Title: RB1 Retinoblastoma-associated protein in Gallus gallus

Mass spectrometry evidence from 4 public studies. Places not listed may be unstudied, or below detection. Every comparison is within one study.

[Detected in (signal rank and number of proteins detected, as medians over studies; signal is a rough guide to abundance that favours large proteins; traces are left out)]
bursa of Fabricius (Gallus gallus with Reticuloendotheliosis virus) — rank 2500 of 5600 (1 study)
DT40 cells — rank 2900 of 6100 (1 study)
midbrain — rank 3800 of 5800 (1 study)

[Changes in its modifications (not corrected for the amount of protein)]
S779+T784 phosphorylation (A0A3Q2U5J4): 4 h incubation at 37.8 °C vs diapause [chicken embryos (blastoderm)]: 1.4x lower (n=3)